Title: Escherichia coli argR – Arginine repressor [P0A6D0]

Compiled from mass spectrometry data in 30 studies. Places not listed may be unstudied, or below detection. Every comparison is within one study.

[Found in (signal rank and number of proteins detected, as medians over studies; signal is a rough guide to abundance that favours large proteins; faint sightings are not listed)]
• adhered cells; rank 590 of 950 (1 study)
• cultured cells (Escherichia coli with Escherichia phage hildybeyeler); rank 1000 of 2400 (1 study)
• cultured cells; rank 1100 of 2100 (27 studies, middle half 950 to 1400)

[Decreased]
• periplasmic hGH production (DsbA signal peptide) vs empty vector — Escherichia coli W3110 Δrha cells carrying a rhamnose-inducible expression vector, grown in LB — 1.6x (n=3)
• argR deletion vs wild type, both in glucose — Escherichia coli BW25113 cells grown in M9 minimal medium — quantified only in WT glucose (n=3)
• argR deletion vs wild type, both in glucose plus casamino acids — Escherichia coli BW25113 cells grown in M9 minimal medium — quantified only in WT CAA (n=3)
• glucose plus casamino acids vs glucose only, wild type — Escherichia coli BW25113 cells grown in M9 minimal medium — 1.6x (n=3)